## dgt6 (Augmin complex subunit dgt6), Drosophila melanogaster

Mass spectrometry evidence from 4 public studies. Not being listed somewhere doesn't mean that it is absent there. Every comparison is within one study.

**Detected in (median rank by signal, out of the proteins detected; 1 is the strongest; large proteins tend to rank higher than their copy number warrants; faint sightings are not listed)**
• preblastoderm embryo extract; rank 780 of 2500 (1 study)
• S2R+ cells; rank 2500 of 4200 (1 study)

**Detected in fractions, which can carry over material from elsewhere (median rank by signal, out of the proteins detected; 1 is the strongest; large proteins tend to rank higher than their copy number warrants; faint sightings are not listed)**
• S2 cells, lipid droplets; rank 680 of 4100 (1 study)

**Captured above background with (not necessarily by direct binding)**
• dSTING-MiniTurbo pull-down vs EGFP control, in streptavidin pull-downs of biotinylated proteins from Drosophila S2 cells: 33x (n=6)